Title: Homo sapiens GCS1 – Mannosyl-oligosaccharide glucosidase

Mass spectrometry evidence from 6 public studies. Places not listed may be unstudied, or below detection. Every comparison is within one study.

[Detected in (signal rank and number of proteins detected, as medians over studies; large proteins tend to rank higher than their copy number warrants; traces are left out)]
* organotypic epidermis — rank 520 of 6700 (1 study)
* TIG-3 cells — rank 660 of 6700 (1 study)
* craniopharyngioma — rank 660 of 5300 (1 study)
* EBC-1 cells — rank 2500 of 7100 (1 study)
* interventricular septum — rank 2300 of 5400 (1 study)
* prostate tumor orthograft (Homo sapiens with Mus musculus) — rank 1900 of 3000 (1 study)